**Capn8, Calpain-8, Mus musculus**

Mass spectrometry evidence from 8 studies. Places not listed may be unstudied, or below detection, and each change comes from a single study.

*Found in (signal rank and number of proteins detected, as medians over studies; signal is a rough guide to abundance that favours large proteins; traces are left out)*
gastric epithelial cells; #2300 of 4400 (1 study)
lung; #3200 of 7400 (4 studies, 1800 to 3800)
stomach; #3600 of 7700 (3 studies, 3300 to 4100)
epididymal white adipose tissue; #3100 of 4800 (1 study)

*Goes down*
4 weeks vs 1 week of age [brain of C57BL/6J mice]: 1.7× (n=9)